**EIF1AX (Eukaryotic translation initiation factor 4C) in Equus caballus**

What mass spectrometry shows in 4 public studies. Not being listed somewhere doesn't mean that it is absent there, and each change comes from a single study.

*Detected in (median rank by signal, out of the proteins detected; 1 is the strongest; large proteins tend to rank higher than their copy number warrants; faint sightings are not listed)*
- articular cartilage; rank 620 of 3000 (1 study)
- superficial digital flexor tendon; rank 1100 of 4600 (1 study)
- common digital extensor tendon; rank 1400 of 3800 (1 study)
- right ventricle; rank 1900 of 4600 (1 study)
- myofibroblasts; rank 1700 of 3200 (1 study)
- deep digital flexor tendon; rank 2000 of 3900 (1 study)
- right atrium; rank 2300 of 4800 (1 study)
- left atrium; rank 2300 of 4500 (1 study)
- left ventricle; rank 2400 of 4500 (1 study)